Uncharacterized protein (LOC609365), Canis lupus [A0A5F4CZ17]

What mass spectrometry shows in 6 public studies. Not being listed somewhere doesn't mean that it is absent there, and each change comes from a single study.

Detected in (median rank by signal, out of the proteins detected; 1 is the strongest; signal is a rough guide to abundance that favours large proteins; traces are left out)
  endothelial colony-forming cells	no. 140 of 7200 (1 study)
  cerebrospinal fluid	no. 500 of 1000 (1 study)
  MDCK cells (Canis lupus familiaris with Influenza A virus)	no. 850 of 1300 (1 study)

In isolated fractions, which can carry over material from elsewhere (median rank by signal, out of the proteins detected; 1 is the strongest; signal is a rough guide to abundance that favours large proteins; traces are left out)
  MDCK cells, extracellular vesicles	no. 82 of 680 (2 studies, 68 to 96)
  cerebrospinal fluid, extracellular vesicles	no. 360 of 1300 (1 study)

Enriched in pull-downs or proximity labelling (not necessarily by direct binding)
  Pals1-APEX2-EGFP with H2O2 (0 min) vs no-peroxide control — streptavidin pull-downs of APEX2 proximity-labelled proteins from MDCK-II cells — quantified only in Pals1 0 min (n=3)

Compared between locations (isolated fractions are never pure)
  SEC fraction 3 (EV-enriched) vs intact CSF — pooled cerebrospinal fluid from dogs — 3.1-fold higher (n=3)
  SEC fraction 3 vs SEC fraction 5 — pooled cerebrospinal fluid from dogs — 13-fold higher (n=3)